I79_015550 (60S ribosomal protein L7) in Cricetulus griseus

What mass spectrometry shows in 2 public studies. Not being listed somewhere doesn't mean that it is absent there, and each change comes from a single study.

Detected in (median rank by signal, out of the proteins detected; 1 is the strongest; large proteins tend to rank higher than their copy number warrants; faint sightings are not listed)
• CHO-K1GS cells | #480 of 4700 (1 study)
• CHO-K1 cells | #1700 of 4400 (1 study)

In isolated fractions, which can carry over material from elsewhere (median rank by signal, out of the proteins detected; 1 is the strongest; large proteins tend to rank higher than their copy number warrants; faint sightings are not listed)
• CHO cells, subcellular fractions pooled | #770 of 4600 (1 study)